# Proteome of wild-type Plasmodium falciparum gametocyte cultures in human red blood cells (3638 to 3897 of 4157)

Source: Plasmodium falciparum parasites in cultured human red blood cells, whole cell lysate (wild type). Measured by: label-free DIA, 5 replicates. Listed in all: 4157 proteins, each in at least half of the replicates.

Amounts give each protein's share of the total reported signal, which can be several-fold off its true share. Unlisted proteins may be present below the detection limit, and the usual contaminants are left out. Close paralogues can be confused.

Serine/threonine protein kinase VPS15, putative (PF3D7_0823000): 12 ppm; Inositol 5-phosphatase, putative (PF3D7_0802500): 12 ppm; Aldo-keto reductase, putative (PF3D7_1409100): 12 ppm, seen in 4 of 5; MSP7-like protein (PF3D7_1334400): 12 ppm, seen in 4 of 5; Cyclin 1 (PF3D7_1463700): 12 ppm; GTP-binding protein Obg2, putative (PF3D7_0824300): 12 ppm; Meiotic nuclear division protein 1, putative (PF3D7_1461500): 12 ppm, seen in 4 of 5; Uncharacterized protein (PF3D7_1328200): 12 ppm, seen in 3 of 5; Uncharacterized protein (PF3D7_0613600): 12 ppm; Apicoplast ribosomal protein S19 (rps19): 12 ppm, seen in 3 of 5; Uncharacterized protein (PF3D7_1127400): 12 ppm, seen in 4 of 5; Uncharacterized protein (PF3D7_0408100): 12 ppm; Tetratricopeptide repeat protein, putative (PF3D7_0720900): 12 ppm; Apicoplast ribosomal protein S10, putative (PF3D7_1460900.2): 12 ppm; Uncharacterized protein (PF3D7_1204100): 12 ppm; Cysteine-rich small secreted protein CSS, putative (PF3D7_1404700): 12 ppm, seen in 4 of 5; Uncharacterized protein (PF3D7_1227000): 12 ppm, seen in 4 of 5; Tetratricopeptide repeat protein (PF3D7_0609900): 12 ppm; Heptatricopeptide repeat-containing protein HPR1, putative (PF3D7_1033000): 12 ppm; Sphingomyelin synthase 1, putative (PF3D7_0625000.1): 12 ppm; Phosphoinositide-binding protein PH2 (PF3D7_1337700): 12 ppm; Palmitoyltransferase DHHC4, putative (PF3D7_0714300): 12 ppm, seen in 4 of 5; Uncharacterized protein (PF3D7_0314900): 12 ppm.
Prefoldin, putative (PF3D7_1107500): 12 ppm; Protein AMR2 (PF3D7_0518100): 12 ppm; Uncharacterized protein (PF3D7_1452900): 12 ppm, seen in 4 of 5; Protein-S-isoprenylcysteine O-methyltransferase (PF3D7_1236800): 12 ppm, seen in 4 of 5; DNA helicase PSH3 (PF3D7_0807100): 12 ppm, seen in 4 of 5; NUFIP1 domain-containing protein (PF3D7_1473900): 12 ppm; Uncharacterized protein (PF3D7_0531100): 12 ppm; AP2 domain transcription factor, putative (PF3D7_1456000): 12 ppm; Nicotinamide/nicotinic acid mononucleotide adenylyltransferase (PF3D7_1327600): 11 ppm, seen in 4 of 5; Uncharacterized protein (PF3D7_0315400): 11 ppm; RWD domain-containing protein, putative (PF3D7_0823100): 11 ppm, seen in 3 of 5; Uncharacterized protein (PF3D7_0507900): 11 ppm, seen in 4 of 5; SSD domain-containing protein (PF3D7_1445800): 11 ppm; Uncharacterized protein (PF3D7_1356500): 11 ppm; 50S ribosomal protein L24, putative (PF3D7_1223900): 11 ppm; ADP-ribosylation factor, putative (PF3D7_1442000): 11 ppm; Ribonuclease P protein subunit p29, putative (PF3D7_0627900): 11 ppm; Uncharacterized protein (PF3D7_0708200): 11 ppm, seen in 4 of 5; Lysophospholipase, putative (PF3D7_0937200): 11 ppm, seen in 3 of 5; Uncharacterized protein PFA0635c (PFA0635c): 11 ppm; Uncharacterized protein (PF3D7_0111600): 11 ppm; Uncharacterized protein (PF3D7_1422200): 11 ppm, seen in 4 of 5; Uncharacterized protein (PF3D7_1337900): 11 ppm, seen in 4 of 5.
Protein FRA10AC1 (PF3D7_0805900): 11 ppm, seen in 4 of 5; Thioredoxin domain-containing protein (PF3D7_1318600): 11 ppm, seen in 4 of 5; Uncharacterized protein (PF3D7_1243400): 11 ppm; Ribosomal protein L16, mitochondrial, putative (PF3D7_1404400): 11 ppm, seen in 4 of 5; GINS complex subunit Psf3, putative (PF3D7_0914800): 11 ppm; Serine/threonine protein kinase, putative (PF3D7_0928800): 11 ppm; Iron-sulfur cluster assembly protein SufB (SufB): 11 ppm, seen in 4 of 5; Heme ligase (HDP): 11 ppm; Ubiquinol-cytochrome c chaperone domain-containing protein (PF3D7_1435900): 11 ppm; Tubulin-specific chaperone, putative (PF3D7_0906910): 11 ppm; Surface-associated interspersed protein 8.3 (SURFIN 8.3) (PF3D7_0800700): 11 ppm; Centrin, putative (PF3D7_0702900): 11 ppm, seen in 4 of 5; Ubiquitin carboxyl-terminal hydrolase, putative (PF3D7_0722300): 11 ppm; Uncharacterized protein (PF3D7_1306700): 11 ppm, seen in 4 of 5; RAP domain-containing protein (PF3D7_0621700): 11 ppm, seen in 4 of 5; Mitochondrial ribosomal protein L28, putative (PF3D7_1456600): 11 ppm; Uncharacterized protein (PF3D7_1469500): 11 ppm, seen in 4 of 5; GRIP and coiled-coil domain-containing protein (PF3D7_0305200): 11 ppm; Uncharacterized protein (PF3D7_0817600): 11 ppm, seen in 3 of 5; DNA2/NAM7 helicase-like C-terminal domain-containing protein (PF3D7_1333900): 11 ppm, seen in 4 of 5; Uncharacterized protein (PF3D7_1330200): 11 ppm, seen in 3 of 5; Surface-associated interspersed protein 1.3 (SURFIN 1.3) (PF3D7_0115000): 11 ppm, seen in 3 of 5; LMBR1 domain-containing protein, putative (PF3D7_0618400): 11 ppm, seen in 3 of 5.
ATP-dependent Clp protease adapter protein ClpS (PF3D7_1320100): 11 ppm, seen in 4 of 5; Uncharacterized protein (PF3D7_0527400): 11 ppm, seen in 4 of 5; F-box domain-containing protein (PF3D7_0614700): 11 ppm, seen in 4 of 5; p25-alpha family protein, putative (PF3D7_1236600): 11 ppm, seen in 4 of 5; S-adenosylmethionine decarboxylase/ornithine decarboxylase (PF3D7_1033100): 11 ppm; Serine/threonine protein kinase, FIKK family (PF3D7_0500900): 11 ppm, seen in 4 of 5; Uncharacterized protein (PF3D7_0526700): 11 ppm; tRNA pseudouridine synthase, putative (PF3D7_0516300): 11 ppm; Mitochondrial ribosomal protein S6-2, putative (PF3D7_1463800): 11 ppm; Methyltransferase, putative (PF3D7_0407100): 11 ppm, seen in 4 of 5; Zinc finger protein, putative (PF3D7_1464200): 11 ppm; Uncharacterized protein (PF3D7_1327000): 11 ppm, seen in 4 of 5; tRNA pseudouridine(55) synthase (PF3D7_1402100): 11 ppm, seen in 4 of 5; Heptatricopeptide repeat-containing protein (PF3D7_0920600): 11 ppm; Uncharacterized protein (PF3D7_0214500): 10 ppm; 50S ribosomal protein L9, apicoplast, putative (PF3D7_0310000): 10 ppm; Mitochondrial ribosomal protein L19, putative (PF3D7_0610000): 10 ppm; Uncharacterized protein (PF3D7_0827400): 10 ppm; Apicoplast ribosomal protein L2 (rpl2): 10 ppm; Uncharacterized protein (PF3D7_0627000): 10 ppm, seen in 3 of 5; AP2 domain transcription factor, putative (PF3D7_0934400): 10 ppm, seen in 4 of 5; Ribonuclease P/MRP protein subunit RPP1, putative (PF3D7_0621500): 10 ppm, seen in 4 of 5; Uncharacterized protein (PF3D7_0524300): 10 ppm, seen in 4 of 5.
Uncharacterized protein (PF3D7_1475800): 10 ppm; Plastid replication-repair enzyme (PF3D7_1411400): 10 ppm, seen in 4 of 5; Uncharacterized protein (PF3D7_1102300): 10 ppm; Phosducin-like protein 2, putative (PF3D7_1036700): 10 ppm, seen in 4 of 5; Uncharacterized protein (PF3D7_1312500): 10 ppm; Calcium-dependent protein kinase 6 (PF3D7_1122800): 10 ppm; CWC16 domain-containing protein, putative (PF3D7_1015100): 10 ppm; 50S ribosomal protein L3, apicoplast, putative (PF3D7_0918200.1): 10 ppm; DNMT1-RFD domain-containing protein (PF3D7_1448500): 10 ppm; Uncharacterized protein (PF3D7_1318000): 10 ppm, seen in 3 of 5; Serine/threonine-protein phosphatase (PF3D7_0927700): 10 ppm; Uncharacterized protein (PF3D7_0513900): 10 ppm; Poly(A) RNA polymerase mitochondrial-like central palm domain-containing protein (PF3D7_1227400): 10 ppm; Telomere length and silencing protein 1, putative (PF3D7_1468200): 10 ppm; Uncharacterized protein (PF3D7_1242100): 10 ppm; Calmodulin, putative (PF3D7_1030800): 10 ppm, seen in 4 of 5; Protein-lysine N-methyltransferase PF3D7_0916600 (PF3D7_0916600): 10 ppm; Metalloprotease, putative (PF3D7_1009500): 10 ppm; DnaJ protein, putative (PF3D7_1126300.1): 10 ppm; Kelch domain-containing protein, putative (PF3D7_1205400): 10 ppm, seen in 4 of 5; Uncharacterized protein (PF3D7_0820600): 10 ppm; Pseudouridylate synthase, putative (PF3D7_0914000): 10 ppm, seen in 4 of 5; Uncharacterized protein (PF3D7_0727700): 10 ppm.
Glutamic acid-rich protein GARP (PF3D7_0113000): 10 ppm; Tubulin epsilon chain, putative (PF3D7_1475700): 9.9 ppm, seen in 4 of 5; rRNA adenine N(6)-methyltransferase (PF3D7_1415800): 9.9 ppm; PRESAN domain-containing protein (PF3D7_0424900): 9.9 ppm; Metallo-hydrolase/oxidoreductase, putative (PF3D7_0723700): 9.9 ppm, seen in 4 of 5; Asparagine synthase (PF3D7_1324000): 9.9 ppm, seen in 4 of 5; Uncharacterized protein (PF3D7_1347300): 9.9 ppm, seen in 4 of 5; BolA-like protein, putative (PF3D7_0515800): 9.9 ppm; Heptatricopeptide repeat-containing protein, putative (PF3D7_0915300): 9.9 ppm; DUF2431 domain-containing protein (PF3D7_0415100): 9.8 ppm, seen in 4 of 5; Uncharacterized protein (PF3D7_1221100.1): 9.8 ppm, seen in 4 of 5; RNA polymerase II-associated protein 1, putative (PF3D7_1032900): 9.8 ppm; Divergent heme oxygenase-like protein (HO): 9.7 ppm, seen in 4 of 5; DNA-directed RNA polymerase subunit alpha, putative (PF3D7_1307600): 9.7 ppm; DNA-directed RNA polymerase subunit beta (rpoB): 9.7 ppm, seen in 4 of 5; Uncharacterized protein (PF3D7_0211100): 9.7 ppm; MACRO domain-containing protein, putative (PF3D7_1314300): 9.7 ppm; Uncharacterized protein (PF3D7_1012100): 9.7 ppm; Acyl-CoA synthetase (PF3D7_1479000): 9.6 ppm; 2-(3-amino-3-carboxypropyl)histidine synthase subunit 1 (PF3D7_1413800): 9.6 ppm, seen in 4 of 5; Kinesin-like protein, putative (PF3D7_0806600): 9.6 ppm, seen in 4 of 5; Ras GTPAse, putative (PF3D7_0616700): 9.6 ppm; Autophagy-related protein 7, putative (PF3D7_1126100): 9.6 ppm, seen in 4 of 5.
Ribosomal protein L27, putative (PF3D7_1034200): 9.6 ppm; Calcium/calmodulin-dependent protein kinase, putative (PF3D7_1104900): 9.6 ppm, seen in 4 of 5; Hypothetical chloroplast reading frame 93 (ORF105): 9.5 ppm; Uncharacterized protein (PF3D7_1366700): 9.5 ppm, seen in 3 of 5; AP2 domain transcription factor, putative (PF3D7_1115500): 9.5 ppm; Heptatricopeptide repeat-containing protein, putative (PF3D7_1221500): 9.5 ppm; PDCD2 domain-containing protein, putative (PF3D7_0510400): 9.5 ppm; U3 small nucleolar RNA-associated protein 7, putative (PF3D7_0722600): 9.5 ppm; Uncharacterized protein (PF3D7_1221900): 9.5 ppm, seen in 4 of 5; Leucine-rich repeat protein (PF3D7_1038300): 9.5 ppm; Oocyst rupture protein 2, putative (PF3D7_1439500): 9.5 ppm; Lysyl-tRNA synthetase (PF3D7_1416800): 9.4 ppm; RAP domain-containing protein (PF3D7_0820400): 9.4 ppm; Protein kinase 6 (PF3D7_1337100): 9.4 ppm, seen in 4 of 5; Serine/threonine protein kinase, FIKK family (PF3D7_0902300): 9.4 ppm, seen in 4 of 5; Type 2A phosphatase-associated protein 42, putative (PF3D7_0724200): 9.4 ppm, seen in 3 of 5; Uncharacterized protein (PF3D7_0502700): 9.3 ppm, seen in 4 of 5; PH domain-containing protein, putative (PF3D7_1361500.1): 9.3 ppm, seen in 4 of 5; Duffy-antigen binding domain-containing protein (PF3D7_0113800): 9.3 ppm; Uncharacterized protein (PF3D7_0619800): 9.3 ppm; Uncharacterized protein (PF3D7_0706600): 9.3 ppm; Fam-b protein (PF3D7_0532500): 9.3 ppm; Aspartate--tRNA ligase, putative (PF3D7_0514300): 9.2 ppm.
Rad51 domain-containing protein (PF3D7_0419300): 9.2 ppm; Protein PFF0380w (PFF0380w): 9.2 ppm, seen in 3 of 5; Uncharacterized protein (PF3D7_1309000): 9.1 ppm; J domain-containing protein (PF3D7_0108600): 9.1 ppm, seen in 4 of 5; Uncharacterized protein (PF3D7_1221800): 9 ppm; Uncharacterized protein (PF3D7_0218100): 9 ppm; Zinc finger protein, putative (PF3D7_1440400): 9 ppm; Bis(5'-adenosyl)-triphosphatase (PF3D7_1436900): 9 ppm; Uncharacterized protein (PF3D7_1007600): 8.9 ppm; Zinc finger protein, putative (PF3D7_1468400): 8.9 ppm, seen in 4 of 5; Zinc finger protein, putative (PF3D7_0521300): 8.9 ppm, seen in 4 of 5; Uncharacterized protein (PF3D7_1146300): 8.9 ppm; Acyl-CoA synthetase (PF3D7_0301000): 8.9 ppm, seen in 4 of 5; Ubiquitin-conjugating enzyme E2, putative (PF3D7_1243700): 8.9 ppm, seen in 4 of 5; Thrombospondin-related anonymous protein (PF3D7_1335900): 8.8 ppm; Regulator of chromosome condensation (PF3D7_1143500): 8.8 ppm; Putative tRNA (cytidine(32)/guanosine(34)-2'-O)-methyltransferase (PF3D7_0908600): 8.8 ppm; Uncharacterized protein (PF3D7_1457400): 8.8 ppm, seen in 4 of 5; Uncharacterized protein (PF3D7_1343100): 8.8 ppm, seen in 3 of 5; DNA repair protein rhp16, putative (PF3D7_1250800): 8.8 ppm, seen in 4 of 5; Uncharacterized protein (PF3D7_1037900): 8.8 ppm, seen in 4 of 5; PRESAN domain-containing protein (PF3D7_0937000): 8.8 ppm; EKC/KEOPS complex subunit CGI121 (PF3D7_0511700): 8.7 ppm.
Uncharacterized protein (PF3D7_1325900): 8.7 ppm, seen in 3 of 5; Rifin (PF3D7_1200500): 8.7 ppm, seen in 4 of 5; GDP-fucose protein O-fucosyltransferase 2 (PF3D7_0909200): 8.7 ppm, seen in 4 of 5; Uncharacterized protein (PF3D7_0605700): 8.7 ppm, seen in 4 of 5; N6-L-threonylcarbamoyladenine synthase (PF3D7_0408900.1): 8.7 ppm, seen in 4 of 5; 3'-5' exonuclease, putative (PF3D7_0105900): 8.7 ppm, seen in 4 of 5; Mitochondrial inner membrane magnesium transporter MIT1 (MIT1): 8.6 ppm; Histidine--tRNA ligase (PF3D7_0934000): 8.6 ppm; Endonuclease/exonuclease/phosphatase family protein, putative (PF3D7_1430600): 8.6 ppm; Uncharacterized protein (PF3D7_0721500): 8.6 ppm, seen in 3 of 5; AP2 domain transcription factor AP2-G (PF3D7_1222600): 8.6 ppm; Formin 1 (PF3D7_0530900): 8.5 ppm; Uncharacterized protein (PF3D7_1305800): 8.5 ppm, seen in 4 of 5; Circumsporozoite protein (CSP): 8.5 ppm, seen in 4 of 5; Diphthamide biosynthesis protein 2, putative (PF3D7_1429500): 8.5 ppm, seen in 4 of 5; snRNA-activating protein complex subunit 3, putative (PF3D7_1460800): 8.5 ppm, seen in 4 of 5; Transcription initiation factor TFIID subunit 10, putative (PF3D7_0522200): 8.5 ppm; Sporozoite surface protein P36p (PF52): 8.5 ppm; WD repeat-containing protein, putative (PF3D7_0525500): 8.4 ppm; Mitochondrial ribosomal protein S5, putative (PF3D7_0713600): 8.4 ppm, seen in 4 of 5; Inner membrane complex suture component, putative (PF3D7_1341500): 8.4 ppm; Leucine-rich repeat protein (PF3D7_1401900): 8.4 ppm, seen in 4 of 5; JmjC domain-containing protein, putative (PF3D7_1122200): 8.4 ppm, seen in 3 of 5.
Transcription factor, putative (PF3D7_0407300): 8.3 ppm, seen in 4 of 5; Heptatricopeptide repeat and RAP domain-containing protein, putative (PF3D7_1029800): 8.3 ppm, seen in 4 of 5; Tim10/DDP family zinc finger protein, putative (PF3D7_0502900): 8.3 ppm, seen in 4 of 5; Uncharacterized protein (PF3D7_1472500): 8.3 ppm, seen in 4 of 5; rRNA (Cytosine-C(5))-methyltransferase, putative (PF3D7_1020400): 8.3 ppm; Zinc finger protein, putative (PF3D7_0525000): 8.3 ppm; Uncharacterized protein (PF3D7_0607900): 8.2 ppm; Exonuclease, putative (PF3D7_1106300): 8.2 ppm, seen in 4 of 5; Uncharacterized protein (PF3D7_0912600): 8.2 ppm; Uncharacterized protein (PF3D7_1224700): 8.2 ppm, seen in 3 of 5; DNA/RNA-binding protein, putative (PF3D7_1202800): 8.2 ppm, seen in 4 of 5; N-terminal acetyltransferase A complex catalytic subunit ARD1, putative (PF3D7_1003300): 8.1 ppm, seen in 4 of 5; CKK domain-containing protein, putative (PF3D7_1473300): 8.1 ppm, seen in 3 of 5; PH domain-containing protein (PF3D7_0825800): 8.1 ppm, seen in 3 of 5; Golgi re-assembly stacking protein 1 (PF3D7_1017300.1): 8.1 ppm, seen in 3 of 5; Uncharacterized protein (PF3D7_1026300): 8.1 ppm; Myosin J, putative (PF3D7_1229800): 8 ppm, seen in 4 of 5; Heptatricopeptide repeat and RAP domain-containing protein, putative (PF3D7_1226500): 8 ppm; Ubiquitin-conjugating enzyme E2, putative (PF3D7_0319300): 8 ppm, seen in 3 of 5; Uncharacterized protein (PF3D7_0307600): 8 ppm; Uncharacterized protein (PF3D7_1426600): 8 ppm, seen in 4 of 5; Serine repeat antigen 9 (PF3D7_0902800): 8 ppm; Zinc finger protein, putative (PF3D7_0804300): 7.9 ppm.
Uncharacterized protein (PF3D7_0214300): 7.9 ppm; Apicomplexan specific coiled coil protein (PF3D7_0513100): 7.9 ppm, seen in 4 of 5; Membrane associated erythrocyte binding-like protein (PF3D7_1147800.1): 7.9 ppm, seen in 4 of 5; Heme/steroid binding domain containing protein, putative (PF3D7_1428700): 7.9 ppm, seen in 3 of 5; Uncharacterized protein (PF3D7_1224100): 7.9 ppm, seen in 4 of 5; Apicoplast ribosomal protein L16 (rpl16): 7.8 ppm; Uncharacterized protein (PF3D7_1449900): 7.8 ppm, seen in 4 of 5; Uncharacterized protein (PF3D7_0411300): 7.8 ppm; Uncharacterized protein (PF3D7_0730500): 7.7 ppm, seen in 4 of 5; PRESAN domain-containing protein (PF3D7_1372300): 7.7 ppm, seen in 3 of 5; (3R)-hydroxymyristoyl-[acyl-carrier-protein] dehydratase (PF3D7_1323000): 7.7 ppm, seen in 4 of 5; Uncharacterized protein (PF3D7_0820800): 7.7 ppm; Uncharacterized protein (PF3D7_1368000): 7.7 ppm, seen in 3 of 5; Uncharacterized protein (PF3D7_1366200): 7.7 ppm, seen in 4 of 5; 3-methyladenine DNA glycosidase (PF3D7_1467100): 7.7 ppm, seen in 4 of 5; DNA-directed RNA polymerase subunit beta'' (rpoC2): 7.7 ppm, seen in 4 of 5; Uncharacterized protein (PF3D7_1131300): 7.6 ppm; Uncharacterized protein (PF3D7_0625200): 7.6 ppm, seen in 4 of 5; Zinc finger Ran-binding domain-containing protein 2 (PF3D7_0408300): 7.6 ppm; Mitochondrial ribosomal protein S14, putative (PF3D7_1447300): 7.6 ppm, seen in 4 of 5; Uncharacterized protein (PF3D7_0722800): 7.6 ppm, seen in 4 of 5; Protein kinase, putative (PF3D7_1352600): 7.6 ppm, seen in 4 of 5; Uncharacterized protein (PF3D7_1147600): 7.6 ppm, seen in 4 of 5.
Uncharacterized protein (PF3D7_0625800): 7.5 ppm; Uncharacterized protein (PF3D7_1025700): 7.5 ppm, seen in 4 of 5; Perforin-like protein 1 (PF3D7_0408700): 7.5 ppm, seen in 4 of 5; Uncharacterized protein (PF3D7_1477100): 7.5 ppm; Uncharacterized protein (PF3D7_1319500): 7.4 ppm; Uncharacterized protein (PF3D7_1034100): 7.4 ppm, seen in 3 of 5; Uncharacterized protein (PF3D7_0814100): 7.4 ppm.